== DPPA4 RIME in human NCI-H661 lung cancer cells: wild-type versus DPPA2/DPPA4 double-knockout clones ==

DPPA4 and its partner DPPA2 are embryonic chromatin factors that are re-expressed in some lung cancers, including the SMARCA4-deficient line NCI-H661. They bind CpG-rich promoters and help maintain Polycomb-linked H2AK119 ubiquitination. Cells were double-crosslinked, chromatin was sheared, and endogenous DPPA4 was immunoprecipitated with the same rabbit antibody from wild-type clones and from CRISPR clones lacking both DPPA2 and DPPA4. Proteins that the antibody pulls down without its target therefore serve as the background.

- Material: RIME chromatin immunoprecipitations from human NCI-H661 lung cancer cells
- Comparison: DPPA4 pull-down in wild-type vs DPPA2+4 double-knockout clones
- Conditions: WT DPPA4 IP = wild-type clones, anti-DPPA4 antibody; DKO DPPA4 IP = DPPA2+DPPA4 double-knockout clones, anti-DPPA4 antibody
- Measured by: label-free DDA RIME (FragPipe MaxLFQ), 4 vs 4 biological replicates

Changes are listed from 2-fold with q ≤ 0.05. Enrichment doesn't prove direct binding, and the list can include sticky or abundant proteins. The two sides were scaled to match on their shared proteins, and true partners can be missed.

Of 257 proteins tested, 13 were enriched.

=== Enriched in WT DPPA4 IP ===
{"Gene name": "H4C1", "Protein name": "Histone H4", "Factor": "8.6×"}
{"Gene name": "H3-7", "Protein name": "Histone H3-7", "Factor": "7.3×"}
{"Gene name": "H2AC4", "Protein name": "Histone H2A type 1-B/E", "Factor": "6.5×"}
{"Gene name": "H2BC12", "Protein name": "Histone H2B type 1-K", "Factor": "5.8×"}
{"Gene name": "H3C1", "Protein name": "Histone H3.1", "Factor": "5.7×"}
{"Gene name": "H1-4", "Protein name": "Histone H1.4", "Factor": "5.2×"}
{"Gene name": "PARP1", "Protein name": "Poly [ADP-ribose] polymerase 1", "Factor": "4×"}
{"Gene name": "LMNA", "Protein name": "Prelamin-A/C", "Factor": "2.3×"}

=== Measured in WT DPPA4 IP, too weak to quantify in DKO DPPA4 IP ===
{"Symbol": "DPPA2", "Description": "Developmental pluripotency-associated protein 2", "Replicates detected": "4/4"}
{"Symbol": "DPPA4", "Description": "Developmental pluripotency-associated protein 4", "Replicates detected": "4/4"}
{"Symbol": "MACROH2A1", "Description": "Core histone macro-H2A.1", "Replicates detected": "4/4"}
{"Symbol": "MCM7", "Description": "DNA replication licensing factor MCM7", "Replicates detected": "4/4"}
{"Symbol": "CBX8", "Description": "Chromobox protein homolog 8", "Replicates detected": "4/4"}

In wild-type cells the DPPA4 pull-down is dominated by nucleosome components: core histones, linker histone H1.4 and the variant macroH2A1. Alongside these come chromatin and nuclear proteins such as PARP1, the replication licensing factor MCM7, lamin A/C and the Polycomb chromodomain protein CBX8, as well as DPPA4's partner DPPA2. Crosslinking also retains indirect neighbours on chromatin, and the knockout clones were derived separately from the wild-type clones. The replicates on each side are repeat pull-downs from only two clones.